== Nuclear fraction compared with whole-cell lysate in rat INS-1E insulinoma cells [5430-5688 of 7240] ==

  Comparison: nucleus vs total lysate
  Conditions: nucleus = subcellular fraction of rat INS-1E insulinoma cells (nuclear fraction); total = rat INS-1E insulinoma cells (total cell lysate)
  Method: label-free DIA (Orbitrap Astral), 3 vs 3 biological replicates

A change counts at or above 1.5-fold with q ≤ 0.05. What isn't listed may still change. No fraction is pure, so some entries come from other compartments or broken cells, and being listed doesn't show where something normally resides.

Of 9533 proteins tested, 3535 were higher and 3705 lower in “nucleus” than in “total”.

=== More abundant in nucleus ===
  Xk (XK-related protein)  2.3-fold
  Med23 (Mediator of RNA polymerase II transcription subunit 23)  2.3-fold
  Rhobtb3 (Rho-related BTB domain-containing protein 3)  2.3-fold
  Ino80d (INO80 complex subunit D)  2.3-fold
  Epn1 (Epsin 1)  2.3-fold
  Rps15a (Small ribosomal subunit protein uS8)  2.3-fold
  Cpeb1 (Cytoplasmic polyadenylation element-binding protein 1)  2.3-fold
  Rpl12 (Large ribosomal subunit protein uL11)  2.3-fold
  Krba1 (KRAB-A domain containing 1)  2.3-fold
  Cables2 (Cdk5 and Abl enzyme substrate 2)  2.3-fold
  Zfp868 (Similar to expressed sequence AI449175)  2.3-fold
  Tmem94 (Transmembrane protein 94)  2.3-fold
  Med19 (Mediator of RNA polymerase II transcription subunit 19)  2.3-fold
  Iffo1 (Intermediate filament family orphan 1)  2.3-fold
  Radil (Rap associating with DIL domain)  2.3-fold
  Ino80b (INO80 complex subunit B)  2.3-fold
  Stx1a (Syntaxin-1A)  2.3-fold
  Grip1 (Glutamate receptor interacting protein 1)  2.3-fold
  Top3a (DNA topoisomerase)  2.3-fold
  Sec16a (Protein transport protein sec16)  2.3-fold
  Rpl10-ps14 (Ribosomal protein L10, pseudogene 14)  2.3-fold
  Lrrc1 (Leucine-rich repeat-containing protein 1)  2.3-fold
  Plekhg1 (Pleckstrin homology and RhoGEF domain containing G1)  2.3-fold
  Rpl31 (Large ribosomal subunit protein eL31)  2.3-fold
  Armc10 (Armadillo repeat-containing protein 10)  2.3-fold
  Hjurp (Holliday junction recognition protein)  2.3-fold
  Itga6 (Integrin subunit alpha 6)  2.3-fold
  Rpl18a (Large ribosomal subunit protein eL20)  2.3-fold
  Chpf2 (Hexosyltransferase)  2.3-fold
  Nmi (N-myc (and STAT) interactor)  2.3-fold
  Timmdc1 (Complex I assembly factor TIMMDC1, mitochondrial)  2.3-fold
  Rras (Ras-related protein R-Ras)  2.3-fold
  Bmal1 (Basic helix-loop-helix ARNT-like protein 1)  2.3-fold
  Nlgn1 (Neuroligin-1)  2.3-fold
  Chd7 (Chromodomain-helicase-DNA-binding protein 7)  2.3-fold
  Dynll2 (Dynein light chain 2, cytoplasmic)  2.3-fold
  Tcea2 (Transcription elongation factor A protein 2)  2.3-fold
  Zfp609 (Zinc finger protein 609)  2.3-fold
  Mad2l1 (Mitotic spindle assembly checkpoint protein MAD2A)  2.3-fold
  Ptpn4 (Tyrosine-protein phosphatase non-receptor type)  2.3-fold
  Klhl5 (Kelch-like family member 5)  2.3-fold
  Kbtbd11 (Kelch repeat and BTB domain containing 11)  2.3-fold
  Tfcp2l1 (Transcription factor CP2-like 1)  2.3-fold
  Zfp629 (Zinc finger protein 629)  2.3-fold
  Ibtk (Inhibitor of Bruton tyrosine kinase)  2.3-fold
  Nr2c1 (Nuclear receptor subfamily 2 group C member 1)  2.3-fold
  Pals2 (Protein associated with LIN7 2, MAGUK p55 family member)  2.3-fold
  Fzd3 (Frizzled-3)  2.3-fold
  Mtfp1 (Mitochondrial fission process protein 1)  2.3-fold
  Prr7 (Proline-rich protein 7)  2.3-fold
  Snx9 (Sorting nexin 9)  2.3-fold
  Qki (KH domain-containing RNA-binding protein QKI)  2.3-fold
  Ybey (Endoribonuclease YbeY)  2.3-fold
  Tax1bp1 (Tax1-binding protein 1 homolog)  2.3-fold
  Mnat1 (CDK-activating kinase assembly factor MAT1)  2.3-fold
  Blnk (B-cell linker protein)  2.3-fold
  Btrc (Beta-transducin repeat containing E3 ubiquitin protein ligase)  2.3-fold
  Zfp105 (Zinc finger protein 105)  2.3-fold
  Susd2 (Sushi domain containing 2)  2.3-fold
  Rmi1 (RecQ-mediated genome instability protein 1)  2.3-fold
  Pole (DNA polymerase epsilon catalytic subunit)  2.3-fold
  Kansl2 (KAT8 regulatory NSL complex subunit 2)  2.3-fold
  Tnrc6a (Trinucleotide repeat containing adaptor 6A)  2.3-fold
  Zfp748-ps1 (Zinc finger protein 748, pseudogene 1)  2.3-fold
  Ndufaf3 (NADH dehydrogenase [ubiquinone] 1 alpha subcomplex assembly factor 3)  2.3-fold
  Slc9a1 (Sodium/hydrogen exchanger 1)  2.3-fold
  Kif7 (Kinesin family member 7)  2.3-fold
  Crlf1 (Cytokine receptor-like factor 1)  2.3-fold
  Cdkn2aip (CDKN2A-interacting protein)  2.3-fold
  Kat5 (Histone acetyltransferase KAT5)  2.3-fold
  Nicn1 (Nicolin 1, tubulin polyglutamylase complex subunit)  2.3-fold
  Ralbp1 (RalA-binding protein 1)  2.3-fold
  Rpl19 (Large ribosomal subunit protein eL19)  2.3-fold
  Ncbp2 (Nuclear cap-binding protein subunit 2)  2.2-fold
  Mettl3 (mRNA m(6)A methyltransferase)  2.2-fold
  H2ac18 (Histone H2A type 2-A)  2.2-fold
  Dcp1a (5'-(N(7)-methylguanosine 5'-triphospho)-[mRNA] hydrolase)  2.2-fold
  Znf740 (Zinc finger protein 740)  2.2-fold
  Ndufa2 (NADH dehydrogenase [ubiquinone] 1 alpha subcomplex subunit 2)  2.2-fold
  Fbxo25 (F-box only protein 25)  2.2-fold
  C1d (Nuclear nucleic acid-binding protein C1D)  2.2-fold
  Brinp1 (BMP/retinoic acid-inducible neural-specific protein 1)  2.2-fold
  Ctns (Cystinosin, lysosomal cystine transporter)  2.2-fold
  Auts2 (Activator of transcription and developmental regulator AUTS2)  2.2-fold
  Zfc3h1 (Zinc finger, C3H1-type containing)  2.2-fold
  Nectin2 (Nectin cell adhesion molecule 2)  2.2-fold
  Hcfc2 (Host cell factor 2)  2.2-fold
  Dzip3 (RING-type E3 ubiquitin transferase)  2.2-fold
  Rbm48 (RNA-binding protein 48)  2.2-fold
  Ccny (Cyclin Y)  2.2-fold
  Ptov1 (Prostate tumor-overexpressed gene 1 protein homolog)  2.2-fold
  Hmg20a (High mobility group protein 20A)  2.2-fold
  Mbd4 (Methyl-CpG-binding domain protein 4)  2.2-fold
  Ptpra (Receptor-type tyrosine-protein phosphatase alpha)  2.2-fold
  Fbxw7 (F-box/WD repeat-containing protein 7)  2.2-fold
  Klf5 (KLF transcription factor 5)  2.2-fold
  Olfm2 (Noelin-2)  2.2-fold
  C2cd2 (C2 calcium-dependent domain containing 2)  2.2-fold
  Ifnar2 (Interferon alpha/beta receptor 2)  2.2-fold
  Sdccag8 (SHH signaling and ciliogenesis regulator SDCCAG8)  2.2-fold
  Plk5 (Polo-like kinase 5)  2.2-fold
  C1qtnf1 (Complement C1q tumor necrosis factor-related protein 1)  2.2-fold
  Ppp2r5e (Serine/threonine-protein phosphatase 2A 56 kDa regulatory subunit)  2.2-fold
  Fam98a (Protein FAM98A)  2.2-fold
  Col6a2 (Collagen alpha-2(VI) chain)  2.2-fold
  Mcm5 (DNA replication licensing factor MCM5)  2.2-fold
  Lrch3 (Leucine rich repeats and calponin homology domain containing 3)  2.2-fold
  C1galt1c1 (C1GALT1-specific chaperone 1)  2.2-fold
  R3hdm4 (R3H domain containing 4)  2.2-fold
  Bhlhe40 (Basic helix-loop-helix family, member e40)  2.2-fold
  Alkbh5 (RNA demethylase ALKBH5)  2.2-fold
  Cox11 (Cytochrome c oxidase copper chaperone COX11)  2.2-fold
  Fancm (RNA helicase)  2.2-fold
  L1cam (L1 cell adhesion molecule)  2.2-fold
  Rpl10a (Large ribosomal subunit protein uL1)  2.2-fold
  ENSRNOG00000064080 (Friend virus susceptibility 1)  2.2-fold
  Mecp2 (Methyl-CpG-binding protein 2)  2.2-fold
  Ssrp1 (FACT complex subunit SSRP1)  2.2-fold
  Nrip1 (Nuclear receptor interacting protein 1)  2.2-fold
  Trim33 (Tripartite motif-containing 33)  2.2-fold
  Glis3 (GLIS family zinc finger 3)  2.2-fold
  Spata2 (Spermatogenesis-associated protein 2)  2.2-fold
  Itgb5 (Integrin beta)  2.2-fold
  C1qbp (Complement component 1 Q subcomponent-binding protein, mitochondrial)  2.2-fold
  Cwc27 (Spliceosome-associated protein CWC27 homolog)  2.2-fold
  Nhlrc1 (E3 ubiquitin-protein ligase NHLRC1)  2.2-fold
  Rpl5 (Large ribosomal subunit protein uL18)  2.2-fold
  Trappc9 (Trafficking protein particle complex subunit 9)  2.2-fold
  Wrap53 (Telomerase Cajal body protein 1)  2.2-fold

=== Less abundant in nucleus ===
  Arl8a (ADP-ribosylation factor like GTPase 8A)  2.1-fold
  Myl6bl1 (Myosin light chain 6B like 1)  2.1-fold
  Cdc27 (Cell division cycle protein 27 homolog)  2.1-fold
  Tmem65 (Transmembrane protein 65)  2.1-fold
  Lmbrd1 (Lysosomal cobalamin transport escort protein LMBD1)  2.1-fold
  Heatr3 (HEAT repeat-containing protein 3)  2.1-fold
  Tbc1d2b (TBC1 domain family, member 2B)  2.1-fold
  Hexa (Beta-hexosaminidase subunit alpha)  2.1-fold
  Tmem41b (Transmembrane protein 41B)  2.1-fold
  Btf3 (Transcription factor BTF3)  2.1-fold
  Narf (Nuclear prelamin A recognition factor)  2.1-fold
  Rab24 (RAB24, member RAS oncogene family)  2.1-fold
  Bex1 (Protein BEX1-like)  2.1-fold
  Sash1 (SAM and SH3 domain containing 1)  2.1-fold
  Coq5 (2-methoxy-6-polyprenyl-1,4-benzoquinol methylase, mitochondrial)  2.1-fold
  Tufm (Elongation factor Tu, mitochondrial)  2.1-fold
  Baiap2l1 (BAR/IMD domain-containing adapter protein 2-like 1)  2.1-fold
  Anapc1 (Anaphase promoting complex subunit 1)  2.1-fold
  Gid4 (GID complex subunit 4)  2.1-fold
  Ugt1a7 (UDP-glucuronosyltransferase 1A7)  2.1-fold
  Ksr1 (Kinase suppressor of ras 1)  2.1-fold
  Pdzd8 (PDZ domain-containing protein 8)  2.1-fold
  Poglut1 (Protein O-glucosyltransferase 1)  2.1-fold
  Tmem87b (Transmembrane protein 87B)  2.1-fold
  Dnajc3 (DnaJ homolog subfamily C member 3)  2.1-fold
  Tmt1a (Thiol methyltransferase 1A)  2.1-fold
  Slc35d1 (Solute carrier family 35 member D1)  2.1-fold
  Gys1 (Glycogen [starch] synthase, muscle)  2.1-fold
  Fdft1 (Squalene synthase)  2.1-fold
  Golm1 (Golgi membrane protein 1)  2.1-fold
  Dhodh (Dihydroorotate dehydrogenase (quinone), mitochondrial)  2.1-fold
  Rer1 (Protein RER1)  2.1-fold
  Tyw1 (tRNA 4-demethylwyosine synthase (AdoMet-dependent))  2.1-fold
  Dcakd (Dephospho-CoA kinase domain-containing protein)  2.1-fold
  Rdh14 (Retinol dehydrogenase 14)  2.1-fold
  Isca1 (Iron-sulfur cluster assembly 1 homolog, mitochondrial)  2.1-fold
  Mdc1 (Mediator of DNA damage checkpoint protein 1)  2.1-fold
  Hsdl2 (Hydroxysteroid dehydrogenase-like protein 2)  2.1-fold
  Sars2 (Serine--tRNA ligase, mitochondrial)  2.1-fold
  Arhgef16 (LOC687105 protein)  2.1-fold
  Igfbp4 (Insulin-like growth factor-binding protein 4)  2.1-fold
  Ppp3ca (Protein phosphatase 3 catalytic subunit alpha)  2.1-fold
  Tlk1 (Tousled-like kinase 1)  2.1-fold
  Hspd1 (60 kDa heat shock protein, mitochondrial)  2.1-fold
  Mcur1 (Mitochondrial calcium uniporter regulator 1)  2.1-fold
  Abcb7 (Iron-sulfur clusters transporter ABCB7, mitochondrial)  2.1-fold
  Naaa (N-acylethanolamine-hydrolyzing acid amidase)  2.1-fold
  Paip1 (Polyadenylate-binding protein-interacting protein 1)  2.1-fold
  Odr4 (Protein odr-4 homolog)  2.1-fold
  Atpaf1 (ATP synthase mitochondrial F1 complex assembly factor 1)  2.1-fold
  Ndst1 (Bifunctional heparan sulfate N-deacetylase/N-sulfotransferase 1)  2.1-fold
  Clcc1 (Chloride channel CLIC-like protein 1)  2.1-fold
  Emilin1 (Elastin microfibril interfacer 1)  2.1-fold
  Magt1 (Dolichyl-diphosphooligosaccharide--protein glycosyltransferase subunit MAGT1)  2.1-fold
  Map1lc3b (Microtubule-associated protein 1 light chain 3 beta)  2.1-fold
  Slc30a9 (Proton-coupled zinc antiporter SLC30A9, mitochondrial)  2.1-fold
  Aldh1l2 (10-formyltetrahydrofolate dehydrogenase)  2.1-fold
  Hint2 (Histidine triad nucleotide binding protein 2)  2.1-fold
  Qsox1 (Sulfhydryl oxidase 1)  2.1-fold
  Akt1s1 (AKT1 substrate 1)  2.1-fold
  Phf6 (PHD finger protein 6)  2.1-fold
  Unc119b (Malectin)  2.1-fold
  Pdcd4 (Programmed cell death protein 4)  2.1-fold
  Txnip (Thioredoxin-interacting protein)  2.1-fold
  Rnf220 (E3 ubiquitin-protein ligase RNF220)  2.1-fold
  Jagn1 (Protein jagunal homolog 1)  2.1-fold
  Anapc4 (Anaphase-promoting complex subunit 4)  2.1-fold
  Ptgr3 (15-oxoprostaglandin 13-reductase)  2.1-fold
  Haus7 (HAUS augmin-like complex, subunit 7)  2.1-fold
  Pigx (GPI alpha-1,4-mannosyltransferase I, stabilizing subunit)  2.1-fold
  Tmem106b (Transmembrane protein 106B)  2.1-fold
  Prr5 (Proline-rich protein 5)  2.1-fold
  Vars2 (Valine--tRNA ligase, mitochondrial)  2.1-fold
  Ckap4 (Cytoskeleton-associated protein 4)  2.1-fold
  Gosr2 (Golgi SNAP receptor complex member 2)  2.1-fold
  Hspa5 (Endoplasmic reticulum chaperone BiP)  2.1-fold
  Pias4 (E3 SUMO-protein ligase PIAS4)  2.1-fold
  Bub1b (BUB1 mitotic checkpoint serine/threonine kinase B)  2.1-fold
  Fgfr1op2 (FGFR1 oncogene partner 2 homolog)  2.1-fold
  Slc33a1 (Acetyl-coenzyme A transporter 1)  2.1-fold
  Tmem184a (Transmembrane protein 184A)  2.1-fold
  Mrps18b (Small ribosomal subunit protein mS40)  2.1-fold
  Herpud1 (Homocysteine inducible ER protein with ubiquitin like domain 1)  2.1-fold
  Lrpprc (Leucine-rich PPR motif-containing protein, mitochondrial)  2-fold
  Reep4 (Receptor expression-enhancing protein 4)  2-fold
  Proser1 (Proline and serine rich 1)  2-fold
  Tor3a (Torsin-3A)  2-fold
  Ercc5 (ERCC excision repair 5, endonuclease)  2-fold
  Rtn2 (Reticulon-2)  2-fold
  Fam162a (Protein FAM162A)  2-fold
  Tbrg4 (FAST kinase domain-containing protein 4)  2-fold
  Mdm2 (E3 ubiquitin-protein ligase Mdm2)  2-fold
  Phyh (Phytanoyl-CoA dioxygenase, peroxisomal)  2-fold
  Fads1 (Acyl-CoA (8-3)-desaturase)  2-fold
  Gpaa1 (Glycosylphosphatidylinositol anchor attachment 1)  2-fold
  Nrsn1 (Neurensin 1)  2-fold
  Tbc1d32 (Protein broad-minded)  2-fold
  Crtc2 (CREB-regulated transcription coactivator 2)  2-fold
  Fignl1 (Fidgetin-like protein 1)  2-fold
  Bbs1 (Bardet-Biedl syndrome 1)  2-fold
  Srp68 (Signal recognition particle subunit SRP68)  2-fold
  Card6 (Caspase recruitment domain family, member 6)  2-fold
  Stim1 (Stromal interaction molecule 1)  2-fold
  Snx25 (Sorting nexin 25)  2-fold
  Pms2 (PMS1 homolog 2, mismatch repair system component)  2-fold
  Espl1 (separase)  2-fold
  Arhgef2 (Rho guanine nucleotide exchange factor 2)  2-fold
  Ran (GTP-binding nuclear protein Ran)  2-fold
  Iapp (Islet amyloid polypeptide)  2-fold
  Sqle (Squalene monooxygenase)  2-fold
  Nsg1 (Neuronal vesicle trafficking-associated protein 1)  2-fold
  Tpp1 (Tripeptidyl-peptidase 1)  2-fold
  Asph (Aspartate-beta-hydroxylase)  2-fold
  Ncald (Neurocalcin-delta)  2-fold
  Cyp20a1 (Cytochrome P450, family 20, subfamily a, polypeptide 1)  2-fold
  Pigw (Glucosaminyl-phosphatidylinositol-acyltransferase PIGW)  2-fold
  Tmem53 (Transmembrane protein 53)  2-fold
  Clptm1 (CLPTM1 regulator of GABA type A receptor forward trafficking)  2-fold
  Fads2 (Acyl-CoA 6-desaturase)  2-fold
  Gtpbp3 (5-taurinomethyluridine-[tRNA] synthase subunit GTPB3, mitochondrial)  2-fold
  Cds2 (Phosphatidate cytidylyltransferase 2)  2-fold
  Acot8 (Acyl-coenzyme A thioesterase 8)  2-fold
  Yipf4 (Protein YIPF4)  2-fold
  Alg1 (Chitobiosyldiphosphodolichol beta-mannosyltransferase)  2-fold
  Atxn1l (Ataxin 1 like)  2-fold
  Eloa (Elongin-A)  2-fold
  Poli (DNA polymerase iota)  2-fold
  Tti1 (TELO2-interacting protein 1 homolog)  2-fold
  Jmjd8 (JmjC domain-containing protein 8)  2-fold
  Maea (E3 ubiquitin-protein transferase MAEA)  2-fold